## Mitochondrial Rho GTPase (RHOT1) in Macaca fascicularis

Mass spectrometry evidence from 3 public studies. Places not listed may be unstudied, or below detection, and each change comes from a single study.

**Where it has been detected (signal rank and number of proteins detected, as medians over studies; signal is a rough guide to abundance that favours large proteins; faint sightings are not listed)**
- cerebral cortex	rank 1300 of 5300 (1 study)
- spinal cord	rank 1600 of 5200 (1 study)
- liver	rank 2600 of 4300 (1 study)

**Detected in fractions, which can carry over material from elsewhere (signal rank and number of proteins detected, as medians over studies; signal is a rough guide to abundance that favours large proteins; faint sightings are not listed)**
- cerebral cortex, synaptosomes	rank 1200 of 7900 (1 study)